# Gallus gallus A0A3Q2TS99 (Uncharacterized protein)

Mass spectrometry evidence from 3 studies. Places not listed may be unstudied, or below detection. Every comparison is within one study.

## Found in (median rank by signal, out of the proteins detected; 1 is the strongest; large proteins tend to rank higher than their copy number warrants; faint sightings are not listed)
chondrogenic micromass culture | rank 2700 of 5900 (1 study)
bursa of Fabricius (Gallus gallus with Reticuloendotheliosis virus) | rank 2800 of 5600 (1 study)
midbrain | rank 3200 of 5800 (1 study)

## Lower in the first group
day 15 vs day 1 of chondrogenic culture, in chondrogenic micromass cultures from chicken embryonic limb bud chondroprogenitor cells: 1.9-fold (n=3)